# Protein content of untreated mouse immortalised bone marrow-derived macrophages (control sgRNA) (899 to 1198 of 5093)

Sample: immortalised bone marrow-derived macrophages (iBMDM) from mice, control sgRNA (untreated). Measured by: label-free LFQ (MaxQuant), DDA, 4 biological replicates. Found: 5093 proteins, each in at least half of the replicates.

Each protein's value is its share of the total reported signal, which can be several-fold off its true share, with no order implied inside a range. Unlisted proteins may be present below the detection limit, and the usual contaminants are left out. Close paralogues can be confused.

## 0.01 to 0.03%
Aarsd1 [Q3THG9]; Abcf1 [Q6P542]; Abcf2 [Q99LE6]; Acap1 [Q8K2H4]; Acod1 [P54987]; Actr1a [P61164]; Actr1b [Q8R5C5]; Adpgk [Q8VDL4]; Afdn [Q9QZQ1]; Agpat5 [Q9D1E8]; Aimp1 [P31230]; Akr1b8 [P45377]; Ampd2 [Q9DBT5]; Ankfy1 [Q810B6]; Ankh [Q9JHZ2].
Anxa11 [P97384]; Apex1 [P28352]; Arf6 [P62331]; Arhgef2 [Q60875]; Arpc3 [Q9JM76]; Arsb [P50429]; Atad1 [Q9D5T0]; Atg5 [Q99J83]; Atp6ap2 [Q9CYN9]; Atp6v1b2 [P62814]; Bcap29 [Q61334]; Blvra [Q9CY64]; Capzb [P47757]; Ccar2 [Q8VDP4]; Ccdc88b [Q4QRL3].
Cert1 [Q9EQG9]; Chchd3 [Q9CRB9]; Cnot9 [Q9JKY0]; Colgalt1 [Q8K297]; Commd3 [Q63829]; Cope [O89079]; Cops4 [O88544]; Coro2a [Q8C0P5]; Cstf2 [Q8BIQ5]; Ctbp1 [O88712]; Ctcf [Q61164]; Ctnnbl1 [Q9CWL8]; Ctss [O70370]; Cul1 [Q9WTX6]; Cul2 [Q9D4H8].
Cul4b [A2A432]; Cwf19l1 [Q8CI33]; Cyb5r1 [Q9DB73]; Cyc1 [Q9D0M3]; Cyp51a1 [Q8K0C4]; Cyrib [Q921M7]; Dctpp1 [Q9QY93]; Ddx17 [Q501J6]; Ddx3y [Q62095]; Ddx42 [Q810A7]; Ddx56 [Q9D0R4]; Ddx6 [P54823]; Dek [Q7TNV0]; Diaph1 [O08808]; Dis3 [Q9CSH3].
Dlst [Q9D2G2]; Dnajc2 [P54103]; Dnm2 [P39054]; Dnttip2 [Q8R2M2]; Dpy30 [Q99LT0]; Dync1i2 [O88487]; Dync1li1 [Q8R1Q8]; Ech1 [O35459]; Eif2s3x [Q9Z0N1]; Eif4e [P63073]; Elac2 [Q80Y81]; Eloa [Q8CB77]; Elp1 [Q7TT37]; Emb [P21995]; Emc1 [Q8C7X2].
Erh [P84089]; Erp44 [Q9D1Q6]; Esyt1 [Q3U7R1]; Exosc10 [P56960]; Fam50a/Fam50b [Q9WV03]; Flii [Q9JJ28]; Gabarapl1 [Q8R3R8]; Galk1 [Q9R0N0]; Get3 [O54984]; Gfm1 [Q8K0D5]; Gigyf2 [Q6Y7W8]; Glyr1 [Q922P9]; Gmppb [Q8BTZ7]; Gna13 [P27601]; Gng5 [Q80SZ7].
Gnpda1 [O88958]; Gorasp2 [Q99JX3]; Grpel1 [Q99LP6]; Grsf1 [Q8C5Q4]; Gtf2i [Q9ESZ8]; H1-5 [P43276]; Hars1 [Q61035]; Hmgcs1 [Q8JZK9]; Hmgn2 [P09602]; Hnrnpll [Q921F4]; Hnrnpul1 [Q8VDM6]; Hnrnpul2 [Q00PI9]; Hsph1 [Q61699]; Htatsf1 [Q8BGC0]; Idh2 [P54071].
Idi1 [P58044]; Ifi35 [Q9D8C4]; Ifitm3 [Q9CQW9]; Igbp1 [Q61249]; Ikzf1 [Q03267]; Immt [Q8CAQ8]; Inf2 [Q0GNC1]; Ino80d [Q66JY2]; Itgb1 [P09055]; Lars1 [Q8BMJ2]; Leo1 [Q5XJE5]; Lin7c [O88952]; Lmf2 [Q8C3X8]; Lrpprc [Q6PB66]; Lyar [Q08288].
Lypla2 [Q9WTL7]; Map1s [Q8C052]; Map2k3 [O09110]; Mapkapk2 [P49138]; Mapre1 [Q61166]; Marchf5 [Q3KNM2]; Mat2b [Q99LB6]; Mavs [Q8VCF0]; Max [P28574]; Mcfd2 [Q8K5B2]; Mcm5 [P49718]; Mcm6 [P97311]; Mndal [D0QMC3]; Morf4l1 [P60762]; Mrps22 [Q9CXW2].
Mrps30 [Q9D0G0]; Mrps34 [Q9JIK9]; Mrps7 [Q80X85]; Mtch2 [Q791V5]; Mtrex [Q9CZU3]; Mycbp [Q9EQS3]; Myl12b/Myl9 [Q3THE2]; Myo1e [E9Q634]; Myo1g [Q5SUA5]; Naa15 [Q80UM3]; Nat10 [Q8K224]; Ncbp1 [Q3UYV9]; Ncf1 [Q09014]; Ndufa6 [Q9CQZ5]; Ndufa8 [Q9DCJ5].
Ndufab1 [Q9CR21]; Ndufs2 [Q91WD5]; Nes [Q6P5H2]; Nhlrc2 [Q8BZW8]; Nhp2 [Q9CRB2]; Noc3l [Q8VI84]; Noc4l [Q8BHY2]; Nomo1 [Q6GQT9]; Nop16 [Q9CPT5]; Nop2 [Q922K7]; Npepl1 [Q6NSR8]; Nt5c [Q9JM14]; Nt5e [Q61503]; Nucb1 [Q02819]; Nufip2 [Q5F2E7].
Nup133 [Q8R0G9]; Nup37 [Q9CWU9]; Nup54 [Q8BTS4]; Nup88 [Q8CEC0]; Nutf2 [P61971]; Ogfr [Q99PG2]; Ogt [Q8CGY8]; Otud7b [B2RUR8]; Ovca2 [Q9D7E3]; Pafah1b2 [Q61206]; Paics [Q9DCL9]; Park7 [Q99LX0]; Parp3 [Q3ULW8]; Parvg [Q9ERD8]; Pcmt1 [P23506].
Pdcd6ip [Q9WU78]; Pes1 [Q9EQ61]; Pfdn6 [Q03958]; Pgam5 [Q8BX10]; Pgm1 [Q9D0F9]; Pik3ap1 [Q9EQ32]; Pitpnb [P53811]; Plcg2 [Q8CIH5]; Plin3 [Q9DBG5]; Plxnb2 [B2RXS4]; Pmpca [Q9DC61]; Polr2j [O08740]; Por [P37040]; Ppm1f [Q8CGA0]; Ppp2r5c [Q60996].
Ppp3ca [P63328]; Ppp6r3 [Q922D4]; Ppt1 [O88531]; Prcp [Q7TMR0]; Prep [Q9QUR6]; Prmt5 [Q8CIG8]; Prpf4 [Q9DAW6]; Prpf8 [Q99PV0]; Psmb3 [Q9R1P1]; Psmb5 [O55234]; Psmb7 [P70195]; Psmd8 [Q9CX56]; Psmf1 [Q8BHL8]; Pum2 [Q80U58]; Pycr3 [Q9DCC4].
Qars1 [Q8BML9]; Rab11a [P62492]; Rab1b [Q9D1G1]; Rab31 [Q921E2]; Ranbp3 [Q9CT10]; Raver1 [Q9CW46]; Rbm5 [Q91YE7]; Rdh11 [Q9QYF1]; Rgs14 [P97492]; Rigi [Q6Q899]; Rnpep [Q8VCT3]; Rpl34 [Q9D1R9]; Rpl38 [Q9JJI8]; Rpn2 [Q9DBG6]; Rprd1b [Q9CSU0].
Rps25 [P62852]; Rps27 [Q6ZWU9]; Rps27l [Q6ZWY3]; Rps6ka3 [P18654]; Rrp1b [Q91YK2]; Rrp9 [Q91WM3]; Rtcb [Q99LF4]; Rtn3 [Q9ES97]; Ruvbl1 [P60122]; Sae1 [Q9R1T2]; Samm50 [Q8BGH2]; Sdad1 [Q80UZ2]; Sec22b [O08547]; Sec23ip [Q6NZC7]; Sec31a [Q3UPL0].
Septin9 [Q80UG5]; Sf3a2 [Q62203]; Sf3b2 [Q3UJB0]; Slc6a6 [O35316]; Sltm [Q8CH25]; Smarca4 [Q3TKT4]; Smc3 [Q9CW03]; Snrpa1 [P57784]; Snrpd1 [P62315]; Snx1 [Q9WV80]; Snx12 [O70493]; Soat1 [Q61263]; Son [Q9QX47]; Specc1 [Q5SXY1]; Srm [Q64674].
Srp54 [P14576]; Srpk1 [O70551]; Srrt [Q99MR6]; Srsf9 [Q9D0B0]; Ssr1 [Q9CY50]; Stat1 [P42225]; Stt3b [Q3TDQ1]; Supt16h [Q920B9]; Supt6h [Q62383]; Syf2 [Q9D198]; Syk [P48025]; Szrd1 [Q6NXN1]; Tapbp [Q9R233]; Tardbp [Q921F2]; Tbl2 [Q9R099].
Tbl3 [Q8C4J7]; Tcerg1 [Q8CGF7]; Thop1 [Q8C1A5]; Tm9sf3 [Q9ET30]; Tmem33 [Q9CR67]; Tmem97 [Q8VD00]; Tmx3 [Q8BXZ1]; Tmx4 [Q8C0L0]; Tnpo3 [Q6P2B1]; Tra2b [P62996]; Trmt61a [Q80XC2]; Tsnax [Q9QZE7]; Ttc1 [Q91Z38]; Ttll12 [Q3UDE2]; Ttn [A2ASS6].
Tuba1c [P68373]; Twf2 [Q9Z0P5]; U2surp [Q6NV83]; Uap1l1 [Q3TW96]; Uggt1 [Q6P5E4]; Uqcrb [Q9D855]; Usp5 [P56399]; Usp7 [Q6A4J8]; Vapb [Q9QY76]; Vasp [P70460]; Vav1 [P27870]; Vma12 [Q5SYH2]; Wars1 [P32921]; Wdr77 [Q99J09]; Yars1 [Q91WQ3].